# Kiaa0753 – Protein moonraker in Mus musculus [Q6A000]

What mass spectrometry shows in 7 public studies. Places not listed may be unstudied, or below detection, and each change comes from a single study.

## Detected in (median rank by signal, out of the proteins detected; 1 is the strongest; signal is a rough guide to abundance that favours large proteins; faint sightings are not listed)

- muscle-tendon junction | rank 2100 of 3400 (1 study)
- tendon | rank 2300 of 3600 (1 study)
- pluripotent stem cells | rank 3300 of 7000 (1 study)
- CD4+ T cells | rank 4900 of 7100 (1 study)

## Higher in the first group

- early pachytene vs zygotene spermatocytes — sorted male germ cells from mouse testis — 1.8-fold (n=3)

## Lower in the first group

- activated vs naive — primary B cells from mouse lymph nodes — quantified only in Naive (n=3)
- round spermatids vs late diplotene spermatocytes — sorted male germ cells from mouse testis — 1.8-fold (n=3)

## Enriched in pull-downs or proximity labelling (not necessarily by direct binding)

- inceptor antibody IP vs isotype control IP — anti-inceptor immunoprecipitates from testis of adult wild-type mice vs anti-IgG isotype control immunoprecipitates from testis of adult wild-type mice — 26-fold (n=6)

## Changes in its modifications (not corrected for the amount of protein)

- Y166 phosphotyrosine (Q6A000): Fgfr2 lacking exon 18 vs full-length Fgfr2 — mouse NMuMG mammary epithelial cells stably expressing the indicated construct — 2.7-fold lower (n=3)